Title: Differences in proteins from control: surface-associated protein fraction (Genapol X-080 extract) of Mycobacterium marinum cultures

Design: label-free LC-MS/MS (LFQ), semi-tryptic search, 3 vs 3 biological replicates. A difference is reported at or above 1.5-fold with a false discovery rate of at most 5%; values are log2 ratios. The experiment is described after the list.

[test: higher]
{"Gene name": "MMAR_4399", "Accession": "B2HT85", "Name": "PE-PGRS family protein", "Log2 ratio": "+4.0"}
{"Gene name": "MMAR_1949", "Accession": "B2HKX7", "Name": "PE family protein", "Log2 ratio": "+3.9"}
{"Gene name": "MMAR_5453", "Accession": "B2HNQ5", "Name": "Conserved hypothetical alanine rich secreted protein", "Log2 ratio": "+3.8"}
{"Gene name": "MMAR_1950", "Accession": "B2HKX8", "Name": "PPE family protein, PPE15_1", "Log2 ratio": "+3.4"}
{"Gene name": "MMAR_3728", "Accession": "B2HMC4", "Name": "PE-PGRS family protein, PE_PGRS2", "Log2 ratio": "+3.4"}
{"Gene name": "esxP", "Accession": "B2HDH6", "Name": "ESAT-6-like protein", "Log2 ratio": "+3.3"}
{"Gene name": "MMAR_5294", "Accession": "B2HLG6", "Name": "PE-PGRS family protein", "Log2 ratio": "+3.3"}
{"Gene name": "MMAR_4280", "Accession": "B2HSB1", "Name": "PE family protein", "Log2 ratio": "+3.3"}
{"Gene name": "MMAR_1195", "Accession": "B2HDT7", "Name": "PE-PGRS family protein, PE_PGRS9_4", "Log2 ratio": "+3.1"}
{"Gene name": "MMAR_3763", "Accession": "B2HMF9", "Name": "PE-PGRS family protein", "Log2 ratio": "+3.1"}
{"Gene name": "MMAR_2067", "Accession": "B2HM53", "Name": "PE-PGRS family protein", "Log2 ratio": "+3.0"}
{"Gene name": "MMAR_5135", "Accession": "B2HJ76", "Name": "PE-PGRS family protein, PE_PGRS15", "Log2 ratio": "+2.6"}
{"Gene name": "MMAR_5339", "Accession": "B2HLL1", "Name": "PE-PGRS family protein", "Log2 ratio": "+2.5"}
{"Gene name": "esxP_3", "Accession": "B2HLA0", "Name": "ESAT-6-like protein", "Log2 ratio": "+2.5"}
{"Gene name": "esxP_2", "Accession": "B2HL94", "Name": "ESAT-6-like protein", "Log2 ratio": "+2.5"}
{"Gene name": "MMAR_0572", "Accession": "B2HNZ4", "Name": "PE-PGRS family protein", "Log2 ratio": "+2.5"}
{"Gene name": "PPE10", "Accession": "B2HQQ1", "Name": "PPE family protein PPE10", "Log2 ratio": "+2.5"}
{"Gene name": "MMAR_4995", "Accession": "B2HHZ9", "Name": "PE-PGRS family protein", "Log2 ratio": "+2.4"}
{"Gene name": "MMAR_4562", "Accession": "B2HEE3", "Name": "PE-PGRS family protein", "Log2 ratio": "+2.4"}
{"Gene name": "MMAR_3326", "Accession": "B2HHQ4", "Name": "PE-PGRS family protein", "Log2 ratio": "+2.3"}
{"Gene name": "MMAR_2970", "Accession": "B2HEZ0", "Name": "PE-PGRS family protein", "Log2 ratio": "+2.2"}
{"Gene name": "MMAR_3400", "Accession": "B2HIR9", "Name": "PE-PGRS family protein", "Log2 ratio": "+2.2"}
{"Gene name": "MMAR_3443", "Accession": "B2HIW1", "Name": "PPE family protein, PPE61_1", "Log2 ratio": "+2.0"}
{"Gene name": "MMAR_5448", "Accession": "B2HNQ0", "Name": "PPE family protein", "Log2 ratio": "+2.0"}
{"Gene name": "MMAR_4999", "Accession": "B2HI03", "Name": "PE-PGRS family protein", "Log2 ratio": "+2.0"}
{"Gene name": "MMAR_2517", "Accession": "B2HRT8", "Name": "PPE family protein, PPE23", "Log2 ratio": "+1.8"}
{"Gene name": "MMAR_1161", "Accession": "B2HDQ3", "Name": "PE-PGRS family protein", "Log2 ratio": "+1.8"}
{"Gene name": "MMAR_2481", "Accession": "B2HR45", "Name": "PE-PGRS family protein", "Log2 ratio": "+1.8"}
{"Gene name": "MMAR_2345", "Accession": "B2HQ51", "Name": "Carboxymuconolactone decarboxylase-like domain-containing protein", "Log2 ratio": "+1.8"}
{"Gene name": "MMAR_4735", "Accession": "B2HG27", "Name": "PE-PGRS family protein", "Log2 ratio": "+1.8"}
{"Gene name": "MMAR_4362", "Accession": "B2HT48", "Name": "PE-PGRS family protein", "Log2 ratio": "+1.6"}
{"Gene name": "MMAR_0445", "Accession": "B2HMX3", "Name": "Conserved transmembrane protein", "Log2 ratio": "+1.6"}
{"Gene name": "MMAR_3661", "Accession": "B2HLA1", "Name": "PPE family protein", "Log2 ratio": "+1.6"}
{"Gene name": "MMAR_3316", "Accession": "B2HHP4", "Name": "PE-PGRS family protein", "Log2 ratio": "+1.6"}
{"Gene name": "esxM", "Accession": "B2HSU3", "Name": "ESAT-6-like protein EsxM", "Log2 ratio": "+1.6"}
{"Gene name": "nuoM", "Accession": "B2HGD6", "Name": "NADH dehydrogenase I (Chain M) NuoM (NADH-ubiquinone oxidoreductase chain M)", "Log2 ratio": "+1.5"}
{"Gene name": "MMAR_p19", "Accession": "B2I427", "Name": "Antitoxin", "Log2 ratio": "+1.5"}
{"Gene name": "MMAR_0431", "Accession": "B2HMV9", "Name": "PE-PGRS family protein", "Log2 ratio": "+1.5"}
{"Gene name": "MMAR_1207", "Accession": "B2HDU9", "Name": "PE-PGRS family protein", "Log2 ratio": "+1.5"}
{"Gene name": "MMAR_5417", "Accession": "B2HMQ5", "Name": "PPE family protein", "Log2 ratio": "+1.5"}
{"Gene name": "MMAR_3006", "Accession": "B2HF26", "Name": "PPE family protein", "Log2 ratio": "+1.3"}
{"Gene name": "MMAR_2894", "Accession": "B2HE54", "Name": "PE family protein", "Log2 ratio": "+1.3"}
{"Gene name": "MMAR_2969", "Accession": "B2HEY9", "Name": "PE-PGRS family protein", "Log2 ratio": "+1.2"}
{"Gene name": "MMAR_4822", "Accession": "B2HGB4", "Name": "PE-PGRS family protein", "Log2 ratio": "+1.2"}
{"Gene name": "esxN_4", "Accession": "B2HL99", "Name": "ESAT-6-like protein", "Log2 ratio": "+1.1"}
{"Gene name": "MMAR_2772", "Accession": "B2HD77", "Name": "Resuscitation-promoting factor-like protein", "Log2 ratio": "+1.0"}
{"Gene name": "MMAR_3297", "Accession": "B2HHM5", "Name": "Exported protease", "Log2 ratio": "+0.9"}

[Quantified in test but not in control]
{"Symbol": "MMAR_0111", "Protein id": "B2HJB3", "Name": "PE family protein", "Replicates detected": "3/3"}
{"Symbol": "MMAR_2683", "Protein id": "B2HSV2", "Name": "PPE family protein, PPE31", "Replicates detected": "3/3"}
{"Symbol": "MMAR_3105", "Protein id": "B2HFX6", "Name": "PE-PGRS family protein", "Replicates detected": "3/3"}
{"Symbol": "MMAR_1460", "Protein id": "B2HFR8", "Name": "PPE family protein", "Replicates detected": "3/3"}
{"Symbol": "MMAR_0299", "Protein id": "B2HKR1", "Name": "PE-PGRS family protein, PE_PGRS1", "Replicates detected": "3/3"}
{"Symbol": "MMAR_0607", "Protein id": "B2HP27", "Name": "PE-PGRS family protein, PE_PGRS9_5", "Replicates detected": "3/3"}
{"Symbol": "MMAR_2695", "Protein id": "B2HSW4", "Name": "PE-PGRS family protein, PE_PGRS9_1", "Replicates detected": "3/3"}
{"Symbol": "glnA2", "Protein id": "B2HHM2", "Name": "Glutamine synthetase", "Replicates detected": "3/3"}

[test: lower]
{"Symbol": "MMAR_1402", "Protein id": "B2HFL6", "Protein name": "PPE family protein", "Log2 ratio": -2.9}
{"Symbol": "MMAR_5331", "Protein id": "B2HLK3", "Protein name": "PPE family protein", "Log2 ratio": -2.6}
{"Symbol": "lprO", "Protein id": "B2HMV0", "Protein name": "Lipoprotein LprO", "Log2 ratio": -1.9}
{"Symbol": "MMAR_1139", "Protein id": "B2HD24", "Protein name": "PPE family protein", "Log2 ratio": -1.8}
{"Symbol": "MMAR_1129", "Protein id": "B2HD13", "Protein name": "PPE family protein", "Log2 ratio": -1.7}
{"Symbol": "recA", "Protein id": "B2HL06", "Protein name": "Protein RecA", "Log2 ratio": -1.6}
{"Symbol": "MMAR_0926", "Protein id": "B2HRS1", "Protein name": "PPE family protein", "Log2 ratio": -1.6}
{"Symbol": "MMAR_3665", "Protein id": "B2HLA5", "Protein name": "PPE family protein", "Log2 ratio": -1.5}
{"Symbol": "fadE24", "Protein id": "B2HGH5", "Protein name": "Acyl-CoA dehydrogenase FadE24", "Log2 ratio": -1.4}
{"Symbol": "lpqH", "Protein id": "B2HLI7", "Protein name": "19 kDa lipoprotein antigen LpqH", "Log2 ratio": -1.3}
{"Symbol": "MMAR_2346", "Protein id": "B2HQ52", "Protein name": "Conserved hypothetical dioxygenase", "Log2 ratio": -1.3}
{"Symbol": "fadE17_1", "Protein id": "B2HMD3", "Protein name": "Acyl-CoA dehydrogenase FadE17_1", "Log2 ratio": -1.2}
{"Symbol": "rplJ", "Protein id": "B2HSI8", "Protein name": "Large ribosomal subunit protein uL10", "Log2 ratio": -1.2}
{"Symbol": "fadD5", "Protein id": "B2HMT7", "Protein name": "Long-chain-fatty-acid--CoA ligase FadD13", "Log2 ratio": -1.2}
{"Symbol": "sepF", "Protein id": "B2HGR0", "Protein name": "Cell division protein SepF", "Log2 ratio": -1.0}
{"Symbol": "fabG3", "Protein id": "B2HLV5", "Protein name": "20-beta-hydroxysteroid dehydrogenase FabG3", "Log2 ratio": -1.0}
{"Symbol": "metK", "Protein id": "B2HP50", "Protein name": "S-adenosylmethionine synthase", "Log2 ratio": -1.0}
{"Symbol": "MMAR_5234", "Protein id": "B2HKE2", "Protein name": "Conserved protein", "Log2 ratio": -1.0}
{"Symbol": "fadE26", "Protein id": "B2HHZ6", "Protein name": "Acyl-CoA dehydrogenase FadE26", "Log2 ratio": -0.9}

What differed: pecA/pecB/pecC triple frameshift mutant vs wild type. Mycobacterium marinum exports three predicted aspartic proteases with PE secretion domains, PecA (PE_PGRS35), PecB and PecC, which are thought to process other secreted PE and PPE proteins on the cell surface. A triple frameshift mutant disrupting all three genes was made with CRISPR-Cas9, and its Genapol X-080 surface extract was compared with that of wild type by label-free mass spectrometry, using a search that also captured peptides with one non-tryptic end.

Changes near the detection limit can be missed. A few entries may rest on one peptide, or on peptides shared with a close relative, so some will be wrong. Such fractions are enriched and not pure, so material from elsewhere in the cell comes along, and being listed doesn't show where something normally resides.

PE, PE_PGRS and ESAT-6-like EsxP proteins make up most of the increases, led by MMAR_4399 (16.4x) and MMAR_1949 (14.6x). Several PPE proteins, including MMAR_1402 (down 7.5x), MMAR_5331 and MMAR_1129, instead fall. Because protein signals include protease-generated fragments, lower values for these PPE proteins may reflect lost processing as well as lower amount.